## Rhamnose

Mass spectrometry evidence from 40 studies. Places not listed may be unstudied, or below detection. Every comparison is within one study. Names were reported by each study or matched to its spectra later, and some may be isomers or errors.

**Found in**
blood plasma (Homo sapiens) — 8 studies
feces (Homo sapiens) — 3 studies
liver (Mus musculus) — 3 studies
feces (Mus musculus) — 3 studies
urine (Homo sapiens) — 2 studies
platelets (Homo sapiens) — 2 studies
blood serum (Homo sapiens) — 2 studies
red blood cells (Homo sapiens) — 2 studies
blood (Homo sapiens) — 2 studies
leaf (Brassica nigra) — 1 study
cultured cells (Escherichia coli) — 1 study
cerebrospinal fluid (Homo sapiens) — 1 study
right ventricle (Homo sapiens) — 1 study
red blood cells (Mus musculus) — 1 study
blood plasma (Mus musculus) — 1 study
duodenum (Mus musculus) — 1 study
brain (Mus musculus) — 1 study
colon (Mus musculus) — 1 study
spleen (Mus musculus) — 1 study
heart ventricle (Mus musculus) — 1 study
skeletal muscle (Mus musculus) — 1 study
subcutaneous adipose tissue (Mus musculus) — 1 study
kidney (Mus musculus) — 1 study
heart (Mus musculus) — 1 study
feces (Mus musculus with Limosilactobacillus reuteri) — 1 study
blood serum (Mus musculus) — 1 study
acorn (Quercus ilex) — 1 study
leaf (Quercus ilex) — 1 study
root (Quercus ilex) — 1 study
lung (Rattus norvegicus) — 1 study
cultured cells (Salmonella enterica) — 1 study
leaf (Sisymbrium officinale) — 1 study
seed (Vigna unguiculata) — 1 study
leaf (Zea mays) — 1 study
feces (microbial community with Mus musculus) — 1 study

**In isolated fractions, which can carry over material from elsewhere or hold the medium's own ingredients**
cultured cells, culture medium (Bacteroides fragilis with Bacteroides vulgatus with Bacteroides ovatus with Bacteroides dorei with Parabacteroides distasonis with Escherichia coli) — 1 study

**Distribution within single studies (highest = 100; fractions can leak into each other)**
Quercus ilex: leaf 100, acorn 30, root 14

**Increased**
Crohn disease vs healthy controls, in feces of adult humans: 2.6x (n=16)
Pieris brassicae caterpillar herbivory vs no herbivory, in leaves of 4-week-old Brassica nigra plants: 1.8x (n=10)
germinated 24 h (30 °C, 6 h light, 110% water) vs soaked 5 h, in seeds of cowpea (Vigna unguiculata): 3x (n=3)
35 °C vs 25 °C germination, both dark and 80% water, in seeds of cowpea (Vigna unguiculata): 2.3x (n=3)

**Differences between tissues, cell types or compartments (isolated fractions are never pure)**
leaf vs acorn, in Quercus ilex: 4.7x higher (n=3)
root vs leaf, in Quercus ilex: 8.7x lower (n=3)